**PE O-16:0_20:1**

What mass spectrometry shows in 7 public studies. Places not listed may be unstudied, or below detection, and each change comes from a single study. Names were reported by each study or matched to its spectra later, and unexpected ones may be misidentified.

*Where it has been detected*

- bone marrow-derived macrophages (Mus musculus): 2 studies
- HEK293 cells (Homo sapiens): 1 study
- MCF-7 cells (Homo sapiens): 1 study
- A549 cells (Homo sapiens): 1 study
- MIA PaCa-2 cells (Homo sapiens): 1 study
- testis (Mus musculus): 1 study
- liver (Mus musculus): 1 study

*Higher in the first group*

- bone marrow-derived macrophages from male C57BL/6J mice; TLR2 ligand (48 h) vs untreated: 3.1× (n=4)
- bone marrow-derived macrophages from male C57BL/6J mice; TLR4 ligand (48 h) vs untreated: 1.6× (n=4)
- bone marrow-derived macrophages from male C57BL/6J mice; TLR7 ligand (48 h) vs untreated: 5.3× (n=4)
- bone marrow-derived macrophages from male C57BL/6J mice; TLR9 ligand (48 h) vs untreated: 5× (n=4)
- bone marrow-derived macrophages differentiated in culture from C57BL/6J mice; TLR2 ligand (48 h) vs untreated: 3.2× (n=4)
- bone marrow-derived macrophages differentiated in culture from C57BL/6J mice; TLR7 ligand (48 h) vs untreated: 4.2× (n=4)
- bone marrow-derived macrophages differentiated in culture from C57BL/6J mice; TLR9 ligand (48 h) vs untreated: 3.5× (n=4)
- bone marrow-derived macrophages from C57BL/6J mice; TLR2 ligand (48 h) vs untreated, wild type: 2.4× (n=4)
- bone marrow-derived macrophages from C57BL/6J mice; TLR2 ligand (48 h) vs untreated, TRIF knockout: 2.1× (n=4)
- bone marrow-derived macrophages from C57BL/6J mice; TLR3 ligand (48 h) vs untreated, TRIF knockout: 2.9× (n=4)
- bone marrow-derived macrophages from C57BL/6J mice; TLR4 ligand (48 h) vs untreated, TRIF knockout: 1.9× (n=3)
- bone marrow-derived macrophages from C57BL/6J mice; TLR2 ligand (48 h) vs untreated: 2.1× (n=4)
- bone marrow-derived macrophages from C57BL/6J mice; TLR4 ligand (48 h) vs untreated: 1.5× (n=4)
- bone marrow-derived macrophages from C57BL/6J mice; TLR7 ligand (48 h) vs untreated: 2.5× (n=4)
- bone marrow-derived macrophages from C57BL/6J mice; TLR9 ligand (48 h) vs untreated: 2.3× (n=4)
- bone marrow-derived macrophages from C57BL/6J mice; TLR4 ligand (48 h) vs untreated, in MyD88 knockout: 1.9× (n=4)
- bone marrow-derived macrophages from C57BL/6J mice, wild-type; TLR4 ligand vs untreated: 2× (n=4)
- bone marrow-derived macrophages from C57BL/6J mice, IFNAR knockout; interferon-gamma vs untreated, in IFNAR knockout cells: 1.5× (n=4)
- bone marrow-derived macrophages from C57BL/6J mice, IFNAR knockout; TLR4 ligand vs untreated, in IFNAR knockout cells: 1.5× (n=4)
- testis of 8-10 week old male C57BL/6J mice; Fads2 knockout vs wild type: 2.4× (n=3)

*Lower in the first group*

- human A549 lung cancer cells with doxycycline-inducible NRF2 shRNA and rescue construct; doxycycline vs no doxycycline, full-length NRF2 construct: 1.6× (n=4)
- human A549 lung cancer cells with doxycycline-inducible NRF2 shRNA and rescue construct; doxycycline vs no doxycycline, NRF2 Neh4,5 mutant construct: 1.6× (n=4)
- bone marrow-derived macrophages from male C57BL/6J mice; acetylated LDL preload vs untreated: 2.1× (n=4)
- bone marrow-derived macrophages differentiated in culture from C57BL/6J mice; TLR3 ligand (24 h) vs untreated: 1.8× (n=4)
- bone marrow-derived macrophages differentiated in culture from C57BL/6J mice; TLR3 ligand (48 h) vs untreated: 1.8× (n=4)